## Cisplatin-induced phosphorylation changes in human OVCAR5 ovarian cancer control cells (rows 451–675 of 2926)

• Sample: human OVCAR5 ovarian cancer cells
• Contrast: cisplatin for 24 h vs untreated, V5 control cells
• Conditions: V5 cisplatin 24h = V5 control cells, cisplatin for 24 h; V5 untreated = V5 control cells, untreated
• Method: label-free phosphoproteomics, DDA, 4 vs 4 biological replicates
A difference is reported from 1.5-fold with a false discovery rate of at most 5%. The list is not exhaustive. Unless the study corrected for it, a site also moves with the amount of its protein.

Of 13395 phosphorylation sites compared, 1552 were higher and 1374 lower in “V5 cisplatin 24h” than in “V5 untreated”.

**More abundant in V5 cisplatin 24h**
• RIPOR1 S334 Rho family-interacting cell polarization regulator 1 [Q6ZS17]; 4.2×, 3/3 agree
• EPB41L1 T580 Band 4.1-like protein 1 [Q9H4G0]; 4.2×, 4/4 agree
• USP34 S3386 Ubiquitin carboxyl-terminal hydrolase 34 [Q70CQ2]; 4.2×, 4/4 agree
• TRA2B S14 Transformer-2 protein homolog beta [P62995]; 4.2×, 2/2 agree
• PNKP T122 Bifunctional polynucleotide phosphatase/kinase [Q96T60]; 4.2×, 4/4 agree
• HMGN1 S86 Non-histone chromosomal protein HMG-14 [P05114]; 4.2×, 4/4 agree
• SMC1A S957 Structural maintenance of chromosomes protein 1A [Q14683]; 4.2×, 3/3 agree
• SQSTM1 T269 Sequestosome-1 [Q13501]; 4.1×, 4/4 agree
• SRRM2 S1541 Serine/arginine repetitive matrix protein 2 [Q9UQ35]; 4.1×, 4/4 agree
• CCNY S25 Cyclin-Y [Q8ND76]; 4.1×, 4/4 agree
• SCAF11 S344 Protein SCAF11 [Q99590]; 4.1×, 4/4 agree
• PALM T145 Paralemmin-1 [O75781]; 4.1×, 4/4 agree
• PBRM1 S13 Protein polybromo-1 [Q86U86]; 4.1×, 3/3 agree
• SP100 S407 Nuclear autoantigen Sp-100 [P23497]; 4.1×, 4/4 agree
• TCOF1 S1190 and/or S1191 Treacle protein [Q13428]; 4.1×, 4/4 agree
• TJP3 S368 Tight junction protein ZO-3 [O95049]; 4.1×, 4/4 agree
• EPB41L1 T550 Band 4.1-like protein 1 [Q9H4G0]; 4×, 4/4 agree
• HSF1 S307 Heat shock factor protein 1 [Q00613]; 4×, 3/3 agree
• DTNB S535 Dystrobrevin beta [O60941]; 4×, 3/3 agree
• BCLAF1 S183 Bcl-2-associated transcription factor 1 [Q9NYF8]; 4×, 4/4 agree
• CD2AP T512 CD2-associated protein [Q9Y5K6]; 4×, 3/3 agree
• ARHGEF16 S9 Rho guanine nucleotide exchange factor 16 [Q5VV41]; 4×, 2/2 agree
• RREB1 S1219 Ras-responsive element-binding protein 1 [Q92766]; 4×, 4/4 agree
• DTNB S531 Dystrobrevin beta [O60941]; 4×, 2/2 agree
• PPP2R5E S30 Serine/threonine-protein phosphatase 2A 56 kDa regulatory subunit epsilon isoform [Q16537]; 4×, 3/3 agree
• C17orf75 S19 Protein Njmu-R1 [Q9HAS0]; 4×, 4/4 agree
• CENPF S3079 Centromere protein F [P49454]; 4×, 4/4 agree
• CCNY S21 Cyclin-Y [Q8ND76]; 4×, 4/4 agree
• EP300 S1038 Histone acetyltransferase p300 [Q09472]; 3.9×, 4/4 agree
• RBBP6 S960 E3 ubiquitin-protein ligase RBBP6 [Q7Z6E9]; 3.9×, 4/4 agree
• DTNBP1 S321 Dysbindin [Q96EV8]; 3.9×, 4/4 agree
• FIP1L1 S500 Pre-mRNA 3'-end-processing factor FIP1 [Q6UN15]; 3.9×, 4/4 agree
• AHNAK T5794 Neuroblast differentiation-associated protein AHNAK [Q09666]; 3.9×, 4/4 agree
• SRPK2 T492 SRSF protein kinase 2 [P78362]; 3.9×, 4/4 agree
• RIF1 S2196 Telomere-associated protein RIF1 [Q5UIP0]; 3.9×, 4/4 agree
• UBE2O S87 and/or S89 (E3-independent) E2 ubiquitin-conjugating enzyme [Q9C0C9]; 3.9×, 4/4 agree
• MACC1 S112 Metastasis-associated in colon cancer protein 1 [Q6ZN28]; 3.9×, 3/3 agree
• BCL9L T936 B-cell CLL/lymphoma 9-like protein [Q86UU0]; 3.9×, 4/4 agree
• BLOC1S3 T63 Biogenesis of lysosome-related organelles complex 1 subunit 3 [Q6QNY0]; 3.9×, 4/4 agree
• SRSF2 S208 Serine/arginine-rich splicing factor 2 [Q01130]; 3.9×, 4/4 agree
• CALD1 S724 Caldesmon [Q05682]; 3.9×, 4/4 agree
• ABCF1 S105 ATP-binding cassette sub-family F member 1 [Q8NE71]; 3.8×, 4/4 agree
• UBR4 S2895 E3 ubiquitin-protein ligase UBR4 [Q5T4S7]; 3.8×, 4/4 agree
• AATF S320 and/or S321 Protein AATF [Q9NY61]; 3.8×, 4/4 agree
• TJP1 S284 Tight junction protein 1 [Q07157]; 3.8×, 4/4 agree
• ZFC3H1 S1304 Zinc finger C3H1 domain-containing protein [O60293]; 3.8×, 4/4 agree
• GATAD2B T120 Transcriptional repressor p66-beta [Q8WXI9]; 3.8×, 4/4 agree
• TOP2B S1413 DNA topoisomerase 2-beta [Q02880]; 3.8×, 4/4 agree
• STT3B S499 Dolichyl-diphosphooligosaccharide--protein glycosyltransferase subunit STT3B [Q8TCJ2]; 3.8×, 2/2 agree
• PCF11 S489 Pre-mRNA cleavage complex 2 protein Pcf11 [O94913]; 3.8×, 3/3 agree
• ITGB4 S1518 Integrin beta-4 [P16144]; 3.8×, 4/4 agree
• HSF1 S303 Heat shock factor protein 1 [Q00613]; 3.8×, 3/3 agree
• GRB7 S63 Growth factor receptor-bound protein 7 [Q14451]; 3.8×, 4/4 agree
• NCOA3 S636 Nuclear receptor coactivator 3 [Q9Y6Q9]; 3.8×, 4/4 agree
• RGL3 S569 Ral guanine nucleotide dissociation stimulator-like 3 [Q3MIN7]; 3.8×, 4/4 agree
• RBL2 S413 Retinoblastoma-like protein 2 [Q08999]; 3.8×, 4/4 agree
• CHD4 S1531 Chromodomain-helicase-DNA-binding protein 4 [Q14839]; 3.8×, 4/4 agree

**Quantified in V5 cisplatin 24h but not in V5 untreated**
• ZNF280C S226 Zinc finger protein 280C [Q8ND82]; 4/4 replicates
• CARMIL1 S1315 F-actin-uncapping protein LRRC16A [Q5VZK9]; 4/4 replicates
• RB1CC1 S644 RB1-inducible coiled-coil protein 1 [Q8TDY2]; 4/4 replicates
• VCPIP1 S747 Deubiquitinating protein VCPIP1 [Q96JH7]; 4/4 replicates
• KIDINS220 T1684 Kinase D-interacting substrate of 220 kDa [Q9ULH0]; 4/4 replicates
• AHNAK2 S5714 Protein AHNAK2 [Q8IVF2]; 4/4 replicates
• ASF1A S172 Histone chaperone ASF1A [Q9Y294]; 4/4 replicates
• PKN2 T121 Serine/threonine-protein kinase N2 [Q16513]; 4/4 replicates
• SRRM2 S1729 Serine/arginine repetitive matrix protein 2 [Q9UQ35]; 4/4 replicates
• EEPD1 S16 Endonuclease/exonuclease/phosphatase family domain-containing protein 1 [Q7L9B9]; 4/4 replicates
• CABIN1 S11 and/or T12 Calcineurin-binding protein cabin-1 [Q9Y6J0]; 4/4 replicates
• GTF3C1 S1840 General transcription factor 3C polypeptide 1 [Q12789]; 4/4 replicates
• MARK2 S517 Serine/threonine-protein kinase MARK2 [Q7KZI7]; 4/4 replicates
• ATAD2 S141 ATPase family AAA domain-containing protein 2 [Q6PL18]; 4/4 replicates
• KMT2C S116 and/or S119 Histone-lysine N-methyltransferase 2C [Q8NEZ4]; 4/4 replicates
• TJP3 S331 Tight junction protein ZO-3 [O95049]; 4/4 replicates
• MAGI1 T1365 Membrane-associated guanylate kinase, WW and PDZ domain-containing protein 1 [Q96QZ7]; 4/4 replicates
• CCDC9 S80 Coiled-coil domain-containing protein 9 [Q9Y3X0]; 4/4 replicates
• DIDO1 S1456 Death-inducer obliterator 1 [Q9BTC0]; 4/4 replicates
• HASPIN S220 Serine/threonine-protein kinase haspin [Q8TF76]; 4/4 replicates
• ATR S435 Serine/threonine-protein kinase ATR [Q13535]; 4/4 replicates
• GTF3C1 S1868 General transcription factor 3C polypeptide 1 [Q12789]; 4/4 replicates
• SMC5 S25 Structural maintenance of chromosomes protein 5 [Q8IY18]; 4/4 replicates
• RIF1 S2189 Telomere-associated protein RIF1 [Q5UIP0]; 4/4 replicates
• MATR3 T741 Matrin-3 [P43243]; 4/4 replicates
• TANC2 S1517 Protein TANC2 [Q9HCD6]; 4/4 replicates
• CENPC S170 Centromere protein C [Q03188]; 4/4 replicates
• ZC3H13 S1014 and/or S1017 Zinc finger CCCH domain-containing protein 13 [Q5T200]; 4/4 replicates
• SHB S190 SH2 domain-containing adapter protein B [Q15464]; 4/4 replicates
• TCOF1 S381 Treacle protein [Q13428]; 4/4 replicates
• NUP133 T512 Nuclear pore complex protein Nup133 [Q8WUM0]; 4/4 replicates
• SMPD3 S294 Sphingomyelin phosphodiesterase 3 [Q9NY59]; 4/4 replicates
• TATDN2 S80 3'-5' RNA nuclease TATDN2 [Q93075]; 4/4 replicates
• CRYBG2 S437 Crystallin beta-gamma domain containing 2 [Q8N1P7]; 4/4 replicates
• ARID1A S764 AT-rich interactive domain-containing protein 1A [O14497]; 4/4 replicates
• ZC3H18 S53 Zinc finger CCCH domain-containing protein 18 [Q86VM9]; 4/4 replicates
• ASAP1 S717 Arf-GAP with SH3 domain, ANK repeat and PH domain-containing protein 1 [Q9ULH1]; 4/4 replicates
• NHSL3 S418 NHS-like protein 3 [Q9P206]; 4/4 replicates
• FEN1 S349 Flap endonuclease 1 [P39748]; 4/4 replicates
• CCM2 S393 Cerebral cavernous malformations 2 protein [Q9BSQ5]; 4/4 replicates
• TRAPPC10 S685 Trafficking protein particle complex subunit 10 [P48553]; 4/4 replicates
• ZNF574 S717 and/or S728 Zinc finger protein 574 [Q6ZN55]; 4/4 replicates
• RIC8A S436 Chaperone Ric-8A [Q9NPQ8]; 4/4 replicates
• NCOR2 S215 Nuclear receptor corepressor 2 [Q9Y618]; 4/4 replicates
• PRR12 S865 Proline-rich protein 12 [Q9ULL5]; 4/4 replicates
• MAP2 S1347 and/or S1353 Microtubule-associated protein 2 [P11137]; 4/4 replicates
• UTP20 S1734 Small subunit processome component 20 homolog [O75691]; 4/4 replicates
• LAT2 S44 and/or S51 Linker for activation of T-cells family member 2 [Q9GZY6]; 4/4 replicates
• UPP1 S61 Uridine phosphorylase 1 [Q16831]; 4/4 replicates
• MAP2 T1616 and/or T1619 Microtubule-associated protein 2 [P11137]; 4/4 replicates
• MKI67 T2231 Proliferation marker protein Ki-67 [P46013]; 4/4 replicates
• RB1 S866 Retinoblastoma-associated protein [P06400]; 4/4 replicates
• ESS2 S446 Splicing factor ESS-2 homolog [Q96DF8]; 4/4 replicates
• NHSL1 S1467 NHS-like protein 1 [Q5SYE7]; 4/4 replicates
• PNPLA6 S1339 Patatin-like phospholipase domain-containing protein 6 [Q8IY17]; 4/4 replicates
• MPHOSPH8 S316 M-phase phosphoprotein 8 [Q99549]; 4/4 replicates

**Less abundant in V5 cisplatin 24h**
• LIMA1 S698 LIM domain and actin-binding protein 1 [Q9UHB6]; 3.3×, 4/4 agree
• CYSRT1 S16 Cysteine-rich tail protein 1 [A8MQ03]; 3.3×, 4/4 agree
• TELO2 S836 Telomere length regulation protein TEL2 homolog [Q9Y4R8]; 3.3×, 4/4 agree
• KIAA1143 S146 Uncharacterized protein KIAA1143 [Q96AT1]; 3.3×, 4/4 agree
• BCAP31 S216 B-cell receptor-associated protein 31 [P51572]; 3.3×, 2/2 agree
• UTP14A S569 U3 small nucleolar RNA-associated protein 14 homolog A [Q9BVJ6]; 3.3×, 3/3 agree
• PCBP2 S173 Poly(rC)-binding protein 2 [Q15366]; 3.3×, 4/4 agree
• FBL S124 rRNA 2'-O-methyltransferase fibrillarin [P22087]; 3.3×, 4/4 agree
• LIMA1 S61 LIM domain and actin-binding protein 1 [Q9UHB6]; 3.3×, 4/4 agree
• ITPRID2 S437 Protein ITPRID2 [P28290]; 3.3×, 4/4 agree
• PPP3CB S478 Serine/threonine-protein phosphatase 2B catalytic subunit beta isoform [P16298]; 3.3×, 2/2 agree
• USP33 S439 Ubiquitin carboxyl-terminal hydrolase 33 [Q8TEY7]; 3.3×, 4/4 agree
• PRKCA T638 Protein kinase C alpha type [P17252]; 3.3×, 3/3 agree
• PDS5B S1369 Sister chromatid cohesion protein PDS5 homolog B [Q9NTI5]; 3.3×, 3/3 agree
• FHOD1 S367 FH1/FH2 domain-containing protein 1 [Q9Y613]; 3.2×, 2/2 agree
• PTTG1 S165 Securin [O95997]; 3.2×, 4/4 agree
• PRC1 S532 Protein regulator of cytokinesis 1 [O43663]; 3.2×, 3/3 agree
• LENG1 S59 Leukocyte receptor cluster member 1 [Q96BZ8]; 3.2×, 4/4 agree
• TMEM109 S239 Voltage-gated monoatomic cation channel TMEM109 [Q9BVC6]; 3.2×, 3/3 agree
• RBIS S19 Ribosomal biogenesis factor [Q8N0T1]; 3.2×, 4/4 agree
• ENSA S43 Alpha-endosulfine [O43768]; 3.2×, 4/4 agree
• AHNAK2 S842 Protein AHNAK2 [Q8IVF2]; 3.2×, 4/4 agree
• LUZP1 S394 Leucine zipper protein 1 [Q86V48]; 3.1×, 4/4 agree
• TRIM5 S86 Tripartite motif-containing protein 5 [Q9C035]; 3.1×, 2/2 agree
• CHD1 S1622 Chromodomain-helicase-DNA-binding protein 1 [O14646]; 3.1×, 3/3 agree
• MPHOSPH10 S61 U3 small nucleolar ribonucleoprotein protein MPP10 [O00566]; 3.1×, 2/2 agree
• SAPCD2 S276 Suppressor APC domain-containing protein 2 [Q86UD0]; 3.1×, 4/4 agree
• ARFGAP2 S368 ADP-ribosylation factor GTPase-activating protein 2 [Q8N6H7]; 3.1×, 4/4 agree
• OR10C1 S229 Olfactory receptor 10C1 [Q96KK4]; 3.1×, 4/4 agree
• UFD1 S299 Ubiquitin recognition factor in ER-associated degradation protein 1 [Q92890]; 3.1×, 4/4 agree
• UBR7 S265 Putative E3 ubiquitin-protein ligase UBR7 [Q8N806]; 3.1×, 3/3 agree
• NUP153 S217 Nuclear pore complex protein Nup153 [P49790]; 3.1×, 3/3 agree
• PARG S68 Poly(ADP-ribose) glycohydrolase [Q86W56]; 3.1×, 3/3 agree
• USP24 S1299 Ubiquitin carboxyl-terminal hydrolase 24 [Q9UPU5]; 3.1×, 4/4 agree
• CEP170 S446 Centrosomal protein of 170 kDa [Q5SW79]; 3.1×, 4/4 agree
• EP400 S736 E1A-binding protein p400 [Q96L91]; 3.1×, 4/4 agree
• ARHGEF2 S886 Rho guanine nucleotide exchange factor 2 [Q92974]; 3.1×, 4/4 agree
• TFE3 S570 Transcription factor E3 [P19532]; 3.1×, 3/3 agree
• RGS3 S806 Regulator of G-protein signaling 3 [P49796]; 3.1×, 3/3 agree
• USP1 S292 Ubiquitin carboxyl-terminal hydrolase 1 [O94782]; 3.1×, 2/2 agree
• RBM14 S620 RNA-binding protein 14 [Q96PK6]; 3.1×, 4/4 agree
• ELOA S125 Elongin-A [Q14241]; 3.1×, 3/3 agree
• AHNAK S1452 Neuroblast differentiation-associated protein AHNAK [Q09666]; 3.1×, 4/4 agree
• CSTF2 S310 Cleavage stimulation factor subunit 2 [P33240]; 3.1×, 4/4 agree
• REPS1 S562 RalBP1-associated Eps domain-containing protein 1 [Q96D71]; 3×, 4/4 agree
• SORBS3 S544 Vinexin [O60504]; 3×, 3/3 agree
• OSBPL3 S11 Oxysterol-binding protein-related protein 3 [Q9H4L5]; 3×, 4/4 agree
• RHBDF2 S387 Inactive rhomboid protein 2 [Q6PJF5]; 3×, 2/2 agree
• PLA2G4A S729 Cytosolic phospholipase A2 [P47712]; 3×, 3/3 agree
• ARID4B S483 AT-rich interactive domain-containing protein 4B [Q4LE39]; 3×, 2/2 agree
• ADAM9 S799 Disintegrin and metalloproteinase domain-containing protein 9 [Q13443]; 3×, 2/2 agree
• TAB2 S527 TGF-beta-activated kinase 1 and MAP3K7-binding protein 2 [Q9NYJ8]; 3×, 2/2 agree
• SYNRG S473 Synergin gamma [Q9UMZ2]; 3×, 3/3 agree
• LARP1 S548 La-related protein 1 [Q6PKG0]; 3×, 4/4 agree
• PALS1 S83 Protein PALS1 [Q8N3R9]; 3×, 3/3 agree
• NPM1 S4 Nucleophosmin [P06748]; 3×, 4/4 agree

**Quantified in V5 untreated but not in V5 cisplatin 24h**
• LIMA1 S263 LIM domain and actin-binding protein 1 [Q9UHB6]; 4/4 replicates
• PATJ T335 InaD-like protein [Q8NI35]; 4/4 replicates
• DNAJC9 S109 DnaJ homolog subfamily C member 9 [Q8WXX5]; 4/4 replicates
• ZNF609 S804 Zinc finger protein 609 [O15014]; 4/4 replicates
• TAGLN S181 Transgelin [Q01995]; 4/4 replicates
• ATP11B S1154 Phospholipid-transporting ATPase IF [Q9Y2G3]; 4/4 replicates
• AHNAK S886 Neuroblast differentiation-associated protein AHNAK [Q09666]; 4/4 replicates
• RPL15 S34 Large ribosomal subunit protein eL15 [P61313]; 4/4 replicates
• PLA2G4A S727 Cytosolic phospholipase A2 [P47712]; 4/4 replicates
• SNX12 S2 Sorting nexin-12 [Q9UMY4]; 4/4 replicates
• AKAP1 S169 A-kinase anchor protein 1, mitochondrial [Q92667]; 4/4 replicates
• CDC42EP3 S134 Cdc42 effector protein 3 [Q9UKI2]; 4/4 replicates
• FAM83G S760 Protein FAM83G [A6ND36]; 4/4 replicates
• SAMD4A S447 Protein Smaug homolog 1 [Q9UPU9]; 4/4 replicates
• TRIO S2440 Triple functional domain protein [O75962]; 4/4 replicates
• TACC3 S71 Transforming acidic coiled-coil-containing protein 3 [Q9Y6A5]; 4/4 replicates
• SEMA4C S488 Semaphorin-4C [Q9C0C4]; 4/4 replicates
• TOPORS S9 E3 ubiquitin-protein ligase Topors [Q9NS56]; 4/4 replicates
• AK2 S4 Adenylate kinase 2, mitochondrial [P54819]; 4/4 replicates
• NEDD4 S747 E3 ubiquitin-protein ligase NEDD4 [P46934]; 4/4 replicates
• KIF20A S685 Kinesin-like protein KIF20A [O95235]; 4/4 replicates
• METAP2 S74 Methionine aminopeptidase 2 [P50579]; 4/4 replicates
• NOL8 S1104 Nucleolar protein 8 [Q76FK4]; 4/4 replicates
• MIS18BP1 S860 Mis18-binding protein 1 [Q6P0N0]; 4/4 replicates
• PCNT S1653 Pericentrin [O95613]; 4/4 replicates
• DBF4 S508 Protein DBF4 homolog A [Q9UBU7]; 4/4 replicates
• PRKCA S319 Protein kinase C alpha type [P17252]; 4/4 replicates
• RREB1 S1238 Ras-responsive element-binding protein 1 [Q92766]; 4/4 replicates
• VPS72 S127 Vacuolar protein sorting-associated protein 72 homolog [Q15906]; 4/4 replicates
• GHDC S87 GH3 domain-containing protein [Q8N2G8]; 4/4 replicates
• MSH3 S33 DNA mismatch repair protein Msh3 [P20585]; 4/4 replicates
• PARP10 S431 Protein mono-ADP-ribosyltransferase PARP10 [Q53GL7]; 4/4 replicates
• SCEL S289 Sciellin [O95171]; 4/4 replicates
• CGN S338 Cingulin [Q9P2M7]; 4/4 replicates
• ZHX1 S156 Zinc fingers and homeoboxes protein 1 [Q9UKY1]; 4/4 replicates
• FOXO3 S413 Forkhead box protein O3 [O43524]; 4/4 replicates
• CDC6 S54 Cell division control protein 6 homolog [Q99741]; 4/4 replicates
• CCDC102A S26 and/or S28 Coiled-coil domain-containing protein 102A [Q96A19]; 4/4 replicates
• EIF5 S10 Eukaryotic translation initiation factor 5 [P55010]; 4/4 replicates
• ARFGAP2 S432 ADP-ribosylation factor GTPase-activating protein 2 [Q8N6H7]; 4/4 replicates
• SOS1 S1178 Son of sevenless homolog 1 [Q07889]; 4/4 replicates
• RPP38 S253 Ribonuclease P protein subunit p38 [P78345]; 4/4 replicates
• METTL6 S274 tRNA N(3)-cytidine methyltransferase METTL6 [Q8TCB7]; 4/4 replicates
• ZZZ3 S113 ZZ-type zinc finger-containing protein 3 [Q8IYH5]; 4/4 replicates
• NCL S458 Nucleolin [P19338]; 4/4 replicates
• SLBP S247 Histone RNA hairpin-binding protein [Q14493]; 4/4 replicates
• RBBP6 S815 E3 ubiquitin-protein ligase RBBP6 [Q7Z6E9]; 4/4 replicates
• EIF4B S359 Eukaryotic translation initiation factor 4B [P23588]; 4/4 replicates
• RB1CC1 S1286 RB1-inducible coiled-coil protein 1 [Q8TDY2]; 4/4 replicates
• DLC1 S842 Rho GTPase-activating protein 7 [Q96QB1]; 4/4 replicates
• AKAP12 S1674 A-kinase anchor protein 12 [Q02952]; 4/4 replicates
• PODXL S188 Podocalyxin [O00592]; 4/4 replicates
• SIPA1L1 S1632 Signal-induced proliferation-associated 1-like protein 1 [O43166]; 4/4 replicates
• SLAIN1 S403 SLAIN motif-containing protein 1 [Q8ND83]; 4/4 replicates
• LARP1 T649 La-related protein 1 [Q6PKG0]; 4/4 replicates
• CEP170B S1040 Centrosomal protein of 170 kDa protein B [Q9Y4F5]; 4/4 replicates